## Pdyn Proenkephalin-B in Mus musculus

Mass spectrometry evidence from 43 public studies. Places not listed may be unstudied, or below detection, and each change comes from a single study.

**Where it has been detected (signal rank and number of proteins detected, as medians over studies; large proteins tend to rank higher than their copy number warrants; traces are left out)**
- cerebrospinal fluid [#370 of 1100 (7 studies, 220 to 520)]
- pancreatic islets [#1100 of 5500 (7 studies, 18 to 1400)]
- pancreatic beta cells [#1300 of 2700 (2 studies, 480 to 2100)]
- MIN6 cells [#1900 of 5600 (2 studies, 740 to 3000)]
- striatum [#2700 of 6500 (5 studies, 2300 to 5500)]
- hypothalamus [#2800 of 6300 (5 studies, 29 to 3700)]
- brain [#3500 of 8300 (5 studies, 2100 to 6600)]
- cortex [#3500 of 6700 (1 study)]
- nucleus accumbens [#3300 of 5400 (1 study)]
- cerebral cortex [#4600 of 7500 (2 studies, 4200 to 5000)]
- thalamus [#5200 of 8800 (1 study)]

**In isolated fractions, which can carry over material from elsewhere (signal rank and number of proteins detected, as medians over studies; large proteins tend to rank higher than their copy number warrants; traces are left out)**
- brain, peptide fraction (molecular weight cut-off filtrate) [#33 of 630 (1 study)]
- pancreatic islets, culture medium [#30 of 110 (1 study)]

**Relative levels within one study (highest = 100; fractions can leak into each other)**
- dorsal spinal cord 100
- striatum 100, tectum 62, olfactory bulb 52

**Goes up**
- beta-cell Vps41 knockout vs floxed control — pancreatic islets of female mice — 10-fold (n=3)

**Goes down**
- A30P alpha-synuclein transgenic vs wild type, at 18 months of age — cerebrospinal fluid of mice — 1.6-fold (n=6)
- 18 months vs 3 months of age, A30P transgenic — cerebrospinal fluid of mice — 1.6-fold (n=6)
- CMTR1 conditional knockout (Emx1-Cre) vs wild type — hippocampus of 10-week-old male mice — 1.4-fold (n=4)
- EVs from cytokine-treated cells vs EVs from untreated cells — small extracellular vesicles secreted by mouse MIN6 beta cells — quantified only in control EVs (n=3)

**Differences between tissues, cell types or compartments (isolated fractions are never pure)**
- dorsal spinal cord vs dorsal root ganglia — Mus musculus — quantified only in Spinal cord (n=6)